## Homo sapiens NBPF9 NBPF family member NBPF9

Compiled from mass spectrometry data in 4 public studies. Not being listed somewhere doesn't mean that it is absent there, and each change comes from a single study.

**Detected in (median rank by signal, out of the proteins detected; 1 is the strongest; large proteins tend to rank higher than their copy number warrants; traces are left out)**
- heart left ventricle [rank 1700 of 2500 (1 study)]

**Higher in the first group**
- MG132 vs DMSO in complete medium, in human HEK293T cells: 4.3× (n=4)
- elesclomol with CuCl2 vs vehicle (DMSO), in human HT-1080 fibrosarcoma cells: 1.9× (n=3)
- day 60 vs day 5 of maturation, wild type, in human iPSC-derived cardiomyocytes: quantified only in WT day 60 flat (n=3)